# Homo sapiens B3KPZ7 (cDNA FLJ32517 fis, clone SMINT1000117, highly similar to Pyruvate dehydrogenase (lipoamide)-phosphatase 1)

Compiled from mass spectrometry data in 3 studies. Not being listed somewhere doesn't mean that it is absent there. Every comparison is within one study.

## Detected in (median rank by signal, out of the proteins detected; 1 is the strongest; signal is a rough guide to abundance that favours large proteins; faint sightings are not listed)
- T24 cells	#1200 of 5700 (1 study)
- gingival fibroblasts (Homo sapiens with Human alphaherpesvirus 1)	#2900 of 5200 (1 study)
- blood platelets	#2600 of 4100 (1 study)